# Putative cation exchanger YDL206W (YDL206W) in Saccharomyces cerevisiae

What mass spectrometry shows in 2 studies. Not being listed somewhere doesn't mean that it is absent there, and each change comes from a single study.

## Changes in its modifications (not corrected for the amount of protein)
  S277 phosphorylation (Q12424): nitrogen starvation vs exponential growth, wild type — Saccharomyces cerevisiae wild-type cells grown in synthetic dextrose complete medium — 1.7× lower (n=6)
  S336 phosphorylation (Q12424): rim15 deletion vs wild type, both treated with rapamycin for 1 h — Saccharomyces cerevisiae cells grown in synthetic dextrose complete medium — 2× higher (n=3)
  S421 phosphorylation (Q12424): nitrogen starvation vs exponential growth, wild type — Saccharomyces cerevisiae wild-type cells grown in synthetic dextrose complete medium — 1.6× higher (n=6)
  S476 phosphorylation (Q12424): nitrogen starvation vs exponential growth, wild type — Saccharomyces cerevisiae wild-type cells grown in synthetic dextrose complete medium — 2.1× higher (n=6)
  S479 phosphorylation (Q12424): nitrogen starvation vs exponential growth, wild type — Saccharomyces cerevisiae wild-type cells grown in synthetic dextrose complete medium — 1.5× higher (n=6)
  S482 phosphorylation (Q12424): nitrogen starvation vs exponential growth, wild type — Saccharomyces cerevisiae wild-type cells grown in synthetic dextrose complete medium — 1.8× higher (n=6)